**Proteome of human A549 lung adenocarcinoma cells (1 to 256 of 8199)**

Whole-cell lysate of the A549 human lung adenocarcinoma cell line, digested with trypsin and LysC and fractionated by high-pH reversed-phase chromatography before label-free LC-MS/MS. It was one of several common human cell lines profiled in depth as part of a large proteome resource.

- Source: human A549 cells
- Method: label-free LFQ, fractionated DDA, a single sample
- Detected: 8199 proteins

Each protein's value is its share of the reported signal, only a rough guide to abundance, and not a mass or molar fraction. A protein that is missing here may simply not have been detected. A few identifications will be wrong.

Actin, cytoplasmic 1 (ACTB): 1.6%; Filamin-A (FLNA): 1.4%; Aldehyde dehydrogenase 1A1 (ALDH1A1): 1.3%; Keratin, type I cytoskeletal 18 (KRT18): 1.2%; Keratin, type II cytoskeletal 8 (KRT8): 1.2%; Plectin (PLEC): 1.2%; Vimentin (VIM): 1%; Annexin A2 (ANXA2/ANXA2P2): 0.94%; Filamin-B (FLNB): 0.9%.
Pyruvate kinase PKM (PKM): 0.87%; Alpha-actinin-4 (ACTN4): 0.85%; Heat shock cognate 71 kDa protein (HSPA8): 0.75%; Neuroblast differentiation-associated protein AHNAK (AHNAK): 0.75%; Aldo-keto reductase family 1 member B10 (AKR1B10): 0.73%; Heat shock protein HSP 90-beta (HSP90AB1): 0.68%; Myosin-9 (MYH9): 0.64%; Glucose-6-phosphate 1-dehydrogenase (G6PD): 0.63%; Alpha-enolase (ENO1): 0.63%.
Elongation factor 1-alpha 1 (EEF1A1/EEF1A1P5): 0.63%; Tubulin alpha-1B chain (TUBA1B): 0.61%; Glyceraldehyde-3-phosphate dehydrogenase (GAPDH): 0.55%; Transketolase (TKT): 0.54%; Peroxiredoxin-1 (PRDX1): 0.52%; 60 kDa heat shock protein, mitochondrial (HSPD1): 0.49%; Annexin A1 (ANXA1): 0.47%; Tubulin beta-4B chain (TUBB4B): 0.43%; Aldo-keto reductase family 1 member C3 (AKR1C3): 0.42%.
Histone H4 (H4C1): 0.42%; Triosephosphate isomerase (TPI1): 0.39%; Fructose-bisphosphate aldolase A (ALDOA): 0.39%; Keratin, type II cytoskeletal 7 (KRT7): 0.38%; Histone H2B (B4DR52): 0.37%; L-lactate dehydrogenase A chain (LDHA): 0.36%; Prelamin-A/C (LMNA): 0.36%; Endoplasmin (HSP90B1): 0.36%; Elongation factor 2 (EEF2): 0.35%.
DNA-dependent protein kinase catalytic subunit (PRKDC): 0.35%; Heat shock protein HSP 90-alpha (HSP90AA1): 0.34%; Heterogeneous nuclear ribonucleoproteins A2/B1 (HNRNPA2B1): 0.34%; Aldo-keto reductase family 1 member C2 (AKR1C2): 0.33%; Spectrin alpha chain, non-erythrocytic 1 (SPTAN1): 0.33%; Ubiquitin-ribosomal protein eS31 fusion protein (RPS27A): 0.33%; Aldo-keto reductase family 1 member B1 (AKR1B1): 0.33%; Aldehyde dehydrogenase, dimeric NADP-preferring (ALDH3A1): 0.32%; 6-phosphogluconate dehydrogenase, decarboxylating (PGD): 0.32%.
Phosphoglycerate kinase 1 (PGK1): 0.32%; UDP-glucose 6-dehydrogenase (UGDH): 0.31%; Nucleolin (NCL): 0.3%; Spectrin beta chain, non-erythrocytic 1 (SPTBN1): 0.3%; Histone H2A type 2-A (H2AC18/H2AC20): 0.3%; Cytoplasmic dynein 1 heavy chain 1 (DYNC1H1): 0.29%; Clathrin heavy chain 1 (CLTC): 0.29%; Fatty acid synthase (FASN): 0.29%; Transitional endoplasmic reticulum ATPase (VCP): 0.28%.
14-3-3 protein epsilon (YWHAE): 0.28%; L-lactate dehydrogenase B chain (LDHB): 0.28%; Cofilin-1 (CFL1): 0.27%; Heat shock 70 kDa protein 1A (HSPA1A/HSPA1B): 0.27%; Endoplasmic reticulum chaperone BiP (HSPA5): 0.27%; ATP-citrate synthase (ACLY): 0.26%; Nucleoside diphosphate kinase B (NME2): 0.26%; Profilin-1 (PFN1): 0.25%; Thymosin beta-4 (TMSB4X): 0.24%.
Vinculin (VCL): 0.24%; Nucleophosmin (NPM1): 0.23%; Peptidyl-prolyl cis-trans isomerase A (PPIA): 0.23%; 14-3-3 protein zeta/delta (YWHAZ): 0.23%; Stress-70 protein, mitochondrial (HSPA9): 0.23%; Heterogeneous nuclear ribonucleoprotein K (HNRPK): 0.23%; Histone H1.2 (H1-2): 0.22%; Moesin (MSN): 0.21%; Calnexin (CANX): 0.21%.
Protein disulfide-isomerase (P4HB): 0.21%; Ras GTPase-activating-like protein IQGAP1 (IQGAP1): 0.21%; Alpha-actinin-1 (ACTN1): 0.2%; Heterogeneous nuclear ribonucleoprotein M (HNRNPM): 0.2%; Talin-1 (TLN1): 0.2%; Epididymis luminal protein 189 (DKFZp686J1372): 0.2%; Glucose-6-phosphate isomerase (B4DVJ0): 0.2%; Amino acid transporter heavy chain SLC3A2 (SLC3A2): 0.19%; Protein AHNAK2 (AHNAK2): 0.19%.
ATP synthase F(1) complex subunit beta, mitochondrial (ATP5F1B): 0.19%; Heterogeneous nuclear ribonucleoprotein A1 (HNRNPA1/HNRNPA1L2): 0.19%; Stress-induced-phosphoprotein 1 (STIP1): 0.19%; ATP synthase F(1) complex subunit alpha, mitochondrial (ATP5F1A): 0.18%; Transgelin-2 (TAGLN2): 0.18%; Leucine-rich PPR motif-containing protein, mitochondrial (LRPPRC): 0.18%; Heterogeneous nuclear ribonucleoprotein C (HNRNPC): 0.18%; Myoferlin (MYOF): 0.18%; ADP/ATP translocase 2 (SLC25A5): 0.18%.
Ubiquitin carboxyl-terminal hydrolase isozyme L1 (UCHL1): 0.17%; Heterogeneous nuclear ribonucleoprotein U (HNRNPU): 0.17%; Small ribosomal subunit protein uS3 (RPS3): 0.17%; C-1-tetrahydrofolate synthase, cytoplasmic (MTHFD1): 0.17%; Calreticulin (CALR): 0.16%; Malate dehydrogenase, mitochondrial (MDH2): 0.16%; Thioredoxin (TXN): 0.16%; Protein S100-A4 (S100A4): 0.16%; GTP-binding nuclear protein Ran (RAN): 0.16%.
Protein disulfide-isomerase A4 (PDIA4): 0.16%; Plastin-3 (PLS3): 0.16%; Protein disulfide-isomerase A3 (PDIA3): 0.15%; Eukaryotic initiation factor 4A-I (EIF4A1): 0.15%; Heat shock protein beta-1 (HSPB1): 0.15%; Small ribosomal subunit protein eS1 (RPS3A): 0.15%; Tubulin beta chain (TUBB): 0.15%; Glutathione S-transferase P (GSTP1): 0.15%; ATP-dependent RNA helicase A (DHX9): 0.15%.
Brain acid soluble protein 1 (BASP1): 0.15%; NAD(P)H dehydrogenase [quinone] 1 (NQO1): 0.15%; Neutral alpha-glucosidase AB (GANAB): 0.15%; Protein S100-A6 (S100A6): 0.15%; Phosphoglycerate mutase 1 (PGAM1): 0.15%; Annexin A5 (ANXA5): 0.15%; Small ribosomal subunit protein eS4, X isoform (RPS4X): 0.15%; Dihydropyrimidinase-related protein 2 (DPYSL2): 0.15%; Heterogeneous nuclear ribonucleoprotein H (HNRNPH1): 0.14%.
Transaldolase (TALDO1): 0.14%; Elongation factor 1-delta (EEF1D): 0.14%; T-complex protein 1 subunit theta (CCT8): 0.14%; Elongation factor 1-gamma (EEF1G): 0.14%; T-complex protein 1 subunit gamma (CCT3): 0.14%; Poly(rC)-binding protein 1 (PCBP1): 0.14%; Microtubule-associated protein 1B (MAP1B): 0.14%; Probable ATP-dependent RNA helicase DDX17 (DDX17): 0.14%; Heterogeneous nuclear ribonucleoprotein L (HNRNPL): 0.14%.
Calmodulin-3 (CALM3/CALM2/CALM1): 0.14%; Annexin A4 (ANXA4): 0.13%; Large ribosomal subunit protein uL4 (RPL4): 0.13%; Small ribosomal subunit protein RACK1 (RACK1): 0.13%; X-ray repair cross-complementing protein 6 (XRCC6): 0.13%; Eukaryotic translation initiation factor 5A-1 (EIF5A/EIF5AL1): 0.13%; Importin subunit beta-1 (KPNB1): 0.13%; T-complex protein 1 subunit beta (CCT2): 0.13%; Histone H3.2 (H3C15): 0.13%.
Large ribosomal subunit protein uL3 (RPL3): 0.13%; Ubiquitin-like modifier-activating enzyme 1 (UBA1): 0.12%; Splicing factor, proline- and glutamine-rich (SFPQ): 0.12%; Bifunctional purine biosynthesis protein ATIC (ATIC): 0.12%; Non-POU domain-containing octamer-binding protein (NONO): 0.12%; Fascin (FSCN1): 0.12%; Exportin-2 (CSE1L): 0.11%; Rab GDP dissociation inhibitor beta (GDI2): 0.11%; Large ribosomal subunit protein uL1 (RPL10A): 0.11%.
Alanine--tRNA ligase, cytoplasmic (AARS1): 0.11%; Ezrin (EZR): 0.11%; Heterogeneous nuclear ribonucleoprotein R (HNRNPR): 0.11%; Thioredoxin reductase 1, cytoplasmic (TXNRD1): 0.11%; Large ribosomal subunit protein eL6 (RPL6): 0.11%; Bifunctional glutamate/proline--tRNA ligase (EPRS1): 0.11%; Heat shock 70 kDa protein 4 (HSPA4): 0.11%; Polyadenylate-binding protein 1 (PABPC1/PABPC3): 0.11%; 14-3-3 protein theta (YWHAQ): 0.11%.
Galectin-1 (LGALS1): 0.11%; Interleukin enhancer-binding factor 3 (ILF3): 0.11%; Protein S100-A10 (S100A10): 0.11%; Phosphatidylethanolamine-binding protein 1 (PEBP1): 0.11%; Adenosylhomocysteinase (AHCY): 0.1%; Small ribosomal subunit protein uS2 (RPSA): 0.1%; Proliferation-associated protein 2G4 (PA2G4): 0.1%; ATP-dependent 6-phosphofructokinase, platelet type (PFKP): 0.1%; Large ribosomal subunit protein uL18 (RPL5): 0.1%.
Elongation factor Tu, mitochondrial (TUFM): 0.1%; U5 small nuclear ribonucleoprotein 200 kDa helicase (SNRNP200): 0.1%; Staphylococcal nuclease domain-containing protein 1 (SND1): 0.1%; Non-selective voltage-gated ion channel VDAC1 (VDAC1): 0.1%; Stalled ribosome sensor GCN1 (GCN1): 0.1%; Large ribosomal subunit protein P2 (RPLP2): 0.099%; Large ribosomal subunit protein uL10 (RPLP0): 0.098%; Kynureninase (KYNU): 0.098%; Sarcoplasmic/endoplasmic reticulum calcium ATPase 2 (ATP2A2): 0.097%.
Glycogen phosphorylase, brain form (PYGB): 0.097%; Peptidyl-prolyl cis-trans isomerase B (PPIB): 0.097%; X-ray repair cross-complementing protein 5 (XRCC5): 0.096%; Integrin beta-1 (ITGB1): 0.096%; MICOS complex subunit MIC60 (B4DKR1): 0.096%; Small ribosomal subunit protein eS8 (RPS8): 0.096%; Adenylyl cyclase-associated protein 1 (CAP1): 0.096%; Chloride intracellular channel protein 1 (CLIC1): 0.096%; Small ribosomal subunit protein uS7 (RPS5): 0.095%.
T-complex protein 1 subunit delta (CCT4): 0.095%; Peroxiredoxin-6 (PRDX6): 0.095%; Protein disulfide-isomerase A6 (PDIA6): 0.094%; Probable ATP-dependent RNA helicase DDX5 (DDX5): 0.093%; T-complex protein 1 subunit eta (CCT7): 0.093%; Transcription intermediary factor 1-beta (TRIM28): 0.092%; ATP-dependent RNA helicase DDX3X (DDX3X): 0.09%; 10 kDa heat shock protein, mitochondrial (HSPE1-MOB4): 0.089%; Prohibitin 1 (PHB1): 0.089%.
T-complex protein 1 subunit zeta (CCT6A): 0.088%; Large ribosomal subunit protein uL11 (RPL12): 0.088%; Lamin-B1 (LMNB1): 0.088%; T-complex protein 1 subunit epsilon (CCT5): 0.087%; Small ribosomal subunit protein eS19 (RPS19): 0.087%; Dolichyl-diphosphooligosaccharide--protein glycosyltransferase subunit 1 (RPN1): 0.087%; Small ribosomal subunit protein eS12 (RPS12): 0.086%; Small ribosomal subunit protein uS5 (RPS2): 0.086%; Spliceosome RNA helicase DDX39B (DDX39B): 0.086%.
Destrin (DSTN): 0.086%; cDNA FLJ60424, highly similar to Junction plakoglobin (B4DE59): 0.086%; Flavin reductase (NADPH) (BLVRB): 0.086%; Peptidyl-prolyl cis-trans isomerase FKBP4 (FKBP4): 0.086%; Matrin-3 (MATR3): 0.085%; Large ribosomal subunit protein eL8 (RPL7A): 0.085%; Eukaryotic translation initiation factor 3 subunit A (EIF3A): 0.085%; Heterogeneous nuclear ribonucleoprotein D0 (HNRNPD): 0.084%; T-complex protein 1 subunit alpha (TCP1): 0.083%.
Programmed cell death 6-interacting protein (PDCD6IP): 0.083%; cDNA, FLJ96580, highly similar to Homo sapiens hepatoma-derived growth factor (high-mobility group protein 1-like) (HDGF), mRNA (B2RDE8): 0.083%; Parkinson disease protein 7 (PARK7): 0.083%; Aspartate aminotransferase, mitochondrial (GOT2): 0.082%; Keratin, type II cuticular Hb6 (KRT86): 0.081%; SERPINE1 mRNA-binding protein 1 (SERBP1): 0.08%; Heterogeneous nuclear ribonucleoprotein Q (SYNCRIP): 0.08%; Sodium/potassium-transporting ATPase subunit alpha-1 (ATP1A1): 0.079%; Nicotinamide phosphoribosyltransferase (NAMPT): 0.079%.
Puromycin-sensitive aminopeptidase (NPEPPS): 0.079%; Cytoskeleton-associated protein 4 (CKAP4): 0.079%; Small ribosomal subunit protein uS13 (RPS18): 0.079%; Major vault protein (MVP): 0.078%; Proliferating cell nuclear antigen (PCNA): 0.078%; LIM and SH3 domain protein 1 (LASP1): 0.078%; Trifunctional enzyme subunit alpha, mitochondrial (HADHA): 0.078%; Ras-related protein Rab-11B (RAB11B): 0.078%; Microtubule-associated protein (MAP4): 0.078%.
Actin, alpha cardiac muscle 1 (ACTC1/ACTA1): 0.077%; Large ribosomal subunit protein eL13 (RPL13): 0.076%; Large ribosomal subunit protein uL30 (RPL7): 0.076%; Splicing factor 3B subunit 1 (SF3B1): 0.076%; Cullin-associated NEDD8-dissociated protein 1 (CAND1): 0.075%; Multifunctional protein CAD (CAD): 0.075%; Ribosome-binding protein 1 (RRBP1): 0.075%; Small ribosomal subunit protein uS4 (RPS9): 0.075%; Serine/arginine-rich splicing factor 1 (SRSF1): 0.075%.
WD repeat-containing protein 1 (WDR1): 0.075%; Epoxide hydrolase 1 (EPHX1): 0.074%; Poly [ADP-ribose] polymerase 1 (PARP1): 0.074%; Pre-mRNA-processing-splicing factor 8 (PRPF8): 0.074%; Small ribosomal subunit protein eS25 (RPS25): 0.073%; Vigilin (HDLBP): 0.072%; Kinectin (KTN1): 0.072%; Carbonyl reductase [NADPH] 1 (CBR1): 0.071%; Large ribosomal subunit protein uL5 (RPL11): 0.071%.
Unconventional myosin-Ic (MYO1C): 0.071%; Aspartyl/asparaginyl beta-hydroxylase (ASPH): 0.07%; Elongation factor 1-beta (EEF1B2): 0.07%; Lupus La protein (SSB): 0.07%; 26S proteasome non-ATPase regulatory subunit 2 (PSMD2): 0.07%; Serine/threonine-protein phosphatase 2A 65 kDa regulatory subunit A alpha isoform (PPP2R1A): 0.07%; Reticulon-4 (RTN4): 0.069%; Heat shock protein 105 kDa (HSPH1): 0.069%; NUMA1: 0.068%.
DNA replication licensing factor MCM3 (MCM3): 0.068%; Eukaryotic translation initiation factor 3 subunit B (EIF3B): 0.068%; Malate dehydrogenase, cytoplasmic (MDH1): 0.068%; Y-box-binding protein 1 (YBX1): 0.067%.

Beside actin, filamins and the epithelial keratins KRT8 and KRT18, the top ranks hold many oxidoreductases and detoxifying enzymes regulated by NRF2: ALDH1A1, AKR1B10, AKR1C2, AKR1C3, AKR1B1, ALDH3A1 and UGDH. Pentose-phosphate enzymes G6PD, PGD and TKT also rank high. This fits the constitutive NRF2 activity known for A549, which carries a KEAP1 defect.